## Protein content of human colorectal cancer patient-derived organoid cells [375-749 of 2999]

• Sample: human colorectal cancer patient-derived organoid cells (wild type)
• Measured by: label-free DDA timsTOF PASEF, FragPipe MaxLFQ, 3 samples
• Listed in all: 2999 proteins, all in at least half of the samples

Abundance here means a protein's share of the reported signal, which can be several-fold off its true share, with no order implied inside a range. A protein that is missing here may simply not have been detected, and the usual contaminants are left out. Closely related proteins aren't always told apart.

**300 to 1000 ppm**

| gene | accession |
| --- | --- |
| ACLY | P53396 |
| ACOT7 | O00154 |
| ACSL3 | O95573 |
| ACTL6A | O96019 |
| ADH5 | P11766 |
| AHNAK | Q09666 |
| AIFM1 | O95831 |
| AK3 | Q9UIJ7 |
| AKAP8 | O43823 |
| AKT1S1 | Q96B36 |
| ALDH1A1 | P00352 |
| ALDH3A2 | P51648 |
| ALDH7A1 | P49419 |
| ANXA11 | P50995 |
| APEX1 | P27695 |
| ARCN1 | P48444 |
| ARFIP1 | P53367 |
| ARHGAP1 | Q07960 |
| ARPC3 | O15145 |
| ARPC5L | Q9BPX5 |
| ARPP19 | P56211 |
| ATP1A1 | P05023 |
| ATP2A2 | P16615 |
| ATP5F1C | P36542 |
| ATP5PB | P24539 |
| ATP5PD | O75947 |
| ATP5PF | P18859 |
| ATP5PO | P48047 |
| AZGP1 | P25311 |
| BLVRB | P30043 |
| BSG | P35613 |
| BTF3 | P20290 |
| CAB39 | Q9Y376 |
| CACYBP | Q9HB71 |
| CAD | P27708 |
| CALU | O43852 |
| CAMK2D | Q13557 |
| CAPG | P40121 |
| CAPNS1 | P04632 |
| CAPZA1 | P52907 |
| CAPZA2 | P47755 |
| CBR1 | P16152 |
| CBX5 | P45973 |
| CCDC47 | Q96A33 |
| CDC37 | Q16543 |
| CDH17 | Q12864 |
| CHMP4B | Q9H444 |
| CHMP5 | Q9NZZ3 |
| CISD1 | Q9NZ45 |
| CLIC1 | O00299 |
| CLIC4 | Q9Y696 |
| CLTA | P09496 |
| CMBL | Q96DG6 |
| CNDP2 | Q96KP4 |
| CNPY2 | Q9Y2B0 |
| COL4A1 | P02462 |
| COPA | P53621 |
| COPB1 | P53618 |
| COPB2 | P35606 |
| COPG1 | Q9Y678 |
| COPG2 | Q9UBF2 |
| COX5B | P10606 |
| COX6A1 | P12074 |
| CRYZ | Q08257 |
| CSE1L | P55060 |
| CSNK2A2 | P19784 |
| CTNNA1 | P35221 |
| CTNND1 | O60716 |
| CTTN | Q14247 |
| CYB5A | P00167 |
| CZIB | Q9NWV4 |
| DARS1 | P14868 |
| DAZAP1 | Q96EP5 |
| DDX1 | Q92499 |
| DHX15 | O43143 |
| DHX9 | Q08211 |
| DKC1 | O60832 |
| DNAJB1 | P25685 |
| DNAJB7 | Q7Z6W7 |
| DSP | P15924 |
| DYNC1H1 | Q14204 |
| DYNLT3 | P51808 |
| EDC3 | Q96F86 |
| EEF1D | P29692 |
| EIF2S3 | P41091 |
| EIF3A | Q14152 |
| EIF3B | P55884 |
| EIF3G | O75821 |
| EIF3H | O15372 |
| EIF3I | Q13347 |
| EIF4E | P06730 |
| EIF4G1 | Q04637 |
| ELOC | Q15369 |
| EMD | P50402 |
| EPB41L2 | O43491 |
| EPPK1 | P58107 |
| EPRS1 | P07814 |
| ERH | P84090 |
| ERLIN2 | O94905 |
| ERO1A | Q96HE7 |
| ERP44 | Q9BS26 |
| ETFB | P38117 |
| FABP5 | Q01469 |
| FDFT1 | P37268 |
| FH | P07954 |
| FKBP3 | Q00688 |
| FKBP4 | Q02790 |
| FMC1 | Q96HJ9 |
| FNBP1L | Q5T0N5 |
| FUBP1 | Q96AE4 |
| G3BP1 | Q13283 |
| GARS1 | P41250 |
| GART | P22102 |
| GCHFR | P30047 |
| GDA | Q9Y2T3 |
| GFPT1 | Q06210 |
| GGH | Q92820 |
| GLS | O94925 |
| GNB1 | P62873 |
| GNB2 | P62879 |
| GOT2 | P00505 |
| GPD2 | P43304 |
| GPX1 | P07203 |
| GPX2 | P18283 |
| H2AX | P16104 |
| HADHA | P40939 |
| HDAC1 | Q13547 |
| HDLBP | Q00341 |
| HEXB | P07686 |
| HMGN2 | P05204 |
| HNRNPA0 | Q13151 |
| HNRNPDL | O14979 |
| HNRNPR | O43390 |
| HPRT1 | P00492 |
| HSD17B12 | Q53GQ0 |
| HSD17B4 | P51659 |
| HSPA4 | P34932 |
| HSPG2 | P98160 |
| HYOU1 | Q9Y4L1 |
| IMMT | Q16891 |
| IMPDH2 | P12268 |
| IPO5 | O00410 |
| IQGAP1 | P46940 |
| IRF2BP2 | Q7Z5L9 |
| ITGB6 | P18564 |
| JUP | P14923 |
| KIF1B | O60333 |
| KIF3B | O15066 |
| KIF5B | P33176 |
| KLK6 | Q92876 |
| KPNB1 | Q14974 |
| L2HGDH | Q9H9P8 |
| LAD1 | O00515 |
| LCLAT1 | Q6UWP7 |
| LCN2 | P80188 |
| LIMA1 | Q9UHB6 |
| LMAN1 | P49257 |
| LMNB1 | P20700 |
| LMNB2 | Q03252 |
| LRPPRC | P42704 |
| LSM5 | Q9Y4Y9 |
| MANF | P55145 |
| MAPRE1 | Q15691 |
| MARS1 | P56192 |
| MAT2A | P31153 |
| MCFD2 | Q8NI22 |
| MCM3 | P25205 |
| MCM6 | Q14566 |
| ME2 | P23368 |
| MESD | Q14696 |
| MGST1 | P10620 |
| MTCH2 | Q9Y6C9 |
| MTHFD2 | P13995 |
| MYO7B | Q6PIF6 |
| NANS | Q9NR45 |
| NDUFA5 | Q16718 |
| NDUFB4 | O95168 |
| NDUFB9 | Q9Y6M9 |
| NEDD8 | Q15843 |
| NLRP2 | Q9NX02 |
| NPEPPS | P55786 |
| NR2C2AP | Q86WQ0 |
| NSFL1C | Q9UNZ2 |
| NUP43 | Q8NFH3 |
| NUTF2 | P61970 |
| OCIAD2 | Q56VL3 |
| OTUB1 | Q96FW1 |
| PABPC1 | P11940 |
| PACSIN2 | Q9UNF0 |
| PAFAH1B2 | P68402 |
| PAK2 | Q13177 |
| PARP1 | P09874 |
| PBRM1 | Q86U86 |
| PCBD1 | P61457 |
| PCBP2 | Q15366 |
| PCMT1 | P22061 |
| PCNA | P12004 |
| PCYOX1 | Q9UHG3 |
| PDCD6IP | Q8WUM4 |
| PDHB | P11177 |
| PDXK | O00764 |
| PGM1 | P36871 |
| PGM2 | Q96G03 |
| PHB2 | Q99623 |
| PLIN3 | O60664 |
| PLPBP | O94903 |
| PLS1 | Q14651 |
| PNP | P00491 |
| POLE3 | Q9NRF9 |
| PPP2CB | P62714 |
| PRDX4 | Q13162 |
| PRKDC | P78527 |
| PRMT1 | Q99873 |
| PROM1 | O43490 |
| PRPF19 | Q9UMS4 |
| PRPF3 | O43395 |
| PRPF8 | Q6P2Q9 |
| PSMA1 | P25786 |
| PSMA2 | P25787 |
| PSMA5 | P28066 |
| PSMB1 | P20618 |
| PSMB3 | P49720 |
| PSMB8 | P28062 |
| PSMC2 | P35998 |
| PSMC6 | P62333 |
| PSMD14 | O00487 |
| PSMD4 | P55036 |
| PSMD6 | Q15008 |
| PSME1 | Q06323 |
| PSME2 | Q9UL46 |
| PSPH | P78330 |
| PTGR1 | Q14914 |
| PTP4A2 | Q12974 |
| PUF60 | Q9UHX1 |
| PYM1 | Q9BRP8 |
| RAB1A | P62820 |
| RAB21 | Q9UL25 |
| RAB2A | P61019 |
| RAD23B | P54727 |
| RALB | P11234 |
| RANBP1 | P43487 |
| RBM12 | Q9NTZ6 |
| RBM14 | Q96PK6 |
| RCC2 | Q9P258 |
| RNASET2 | O00584 |
| RNH1 | P13489 |
| RNPEP | Q9H4A4 |
| RNPS1 | Q15287 |
| RPL10 | P27635 |
| RPL12 | P30050 |
| RPL18 | Q07020 |
| RPL22L1 | Q6P5R6 |
| RPL28 | P46779 |
| RPL6 | Q02878 |
| RPL7A | P62424 |
| RPL9 | P32969 |
| RPN1 | P04843 |
| RPN2 | P04844 |
| RPS10 | P46783 |
| RPS14 | P62263 |
| RPS15 | P62841 |
| RPS16 | P62249 |
| RPS17 | P08708 |
| RPS18 | P62269 |
| RPS2 | P15880 |
| RPS21 | P63220 |
| RPS27 | P42677 |
| RPS28 | P62857 |
| RPS4X | P62701 |
| RPS9 | P46781 |
| RRBP1 | Q9P2E9 |
| RTCB | Q9Y3I0 |
| RTN3 | O95197 |
| RTRAF | Q9Y224 |
| RUVBL1 | Q9Y265 |
| SARNP | P82979 |
| SCP2 | P22307 |
| SEPTIN2 | Q15019 |
| SEPTIN7 | Q16181 |
| SEPTIN9 | Q9UHD8 |
| SF1 | Q15637 |
| SF3B2 | Q13435 |
| SF3B3 | Q15393 |
| SH3GLB2 | Q9NR46 |
| SHMT2 | P34897 |
| SLC12A2 | P55011 |
| SLC25A1 | P53007 |
| SLC25A3 | Q00325 |
| SLC2A1 | P11166 |
| SLC3A2 | P08195 |
| SLIRP | Q9GZT3 |
| SMARCA5 | O60264 |
| SMC3 | Q9UQE7 |
| SNAP23 | O00161 |
| SND1 | Q7KZF4 |
| SNRNP70 | P08621 |
| SNRPC | P09234 |
| SPATS2L | Q9NUQ6 |
| SQOR | Q9Y6N5 |
| SRSF3 | P84103 |
| STK11IP | Q8N1F8 |
| STRAP | Q9Y3F4 |
| STT3B | Q8TCJ2 |
| SULT1A3 | P0DMM9 |
| SUPT16H | Q9Y5B9 |
| SUPT6H | Q7KZ85 |
| TARS1 | P26639 |
| THOP1 | P52888 |
| THRAP3 | Q9Y2W1 |
| TJP1 | Q07157 |
| TMED10 | P49755 |
| TMOD3 | Q9NYL9 |
| TOMM22 | Q9NS69 |
| TPR | P12270 |
| TRA2B | P62995 |
| TRAP1 | Q12931 |
| TWF1 | Q12792 |
| TXNDC17 | Q9BRA2 |
| TXNDC5 | Q8NBS9 |
| U2AF1 | Q01081 |
| U2AF2 | P26368 |
| UBE2L3 | P68036 |
| UBQLN4 | Q9NRR5 |
| UBXN4 | Q92575 |
| UQCRH | P07919 |
| USP5 | P45974 |
| VAPA | Q9P0L0 |
| VAPB | O95292 |
| VARS1 | P26640 |
| VASP | P50552 |
| VCL | P18206 |
| VDAC3 | Q9Y277 |
| WARS1 | P23381 |
| YARS1 | P54577 |
| YWHAG | P61981 |
| ZNF677 | Q86XU0 |

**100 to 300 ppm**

| gene | protein id |
| --- | --- |
| ADAM10 | O14672 |
| ALCAM | Q13740 |
| ANP32A | P39687 |
| CDV3 | Q9UKY7 |
| CKMT1A | P12532 |
| CTSD | P07339 |
| DPP3 | Q9NY33 |
| EBP | Q15125 |
| EFTUD2 | Q15029 |
| ESD | P10768 |
| GCN1 | Q92616 |
| GRHPR | Q9UBQ7 |
| HNRNPH3 | P31942 |
| HSPH1 | Q92598 |
| NARS1 | O43776 |
| NNT | Q13423 |
| NT5DC1 | Q5TFE4 |
| NUMA1 | Q14980 |
| PKP2 | Q99959 |
| PPM1G | O15355 |
| PRKAR2A | P13861 |
| PSAT1 | Q9Y617 |
| PSMA6 | P60900 |
| PSMC1 | P62191 |
| PSMC5 | P62195 |
| PSMD13 | Q9UNM6 |
| RAB1B | Q9H0U4 |
| RPL37A | P61513 |
| SAR1A | Q9NR31 |
| SDHB | P21912 |
| SEC23A | Q15436 |
| SF3A1 | Q15459 |
| SLK | Q9H2G2 |
| SRSF7 | Q16629 |
| STMN1 | P16949 |
| SUMO1 | P63165 |
| TFAM | Q00059 |
| TMPO | P42167 |
| TRIM25 | Q14258 |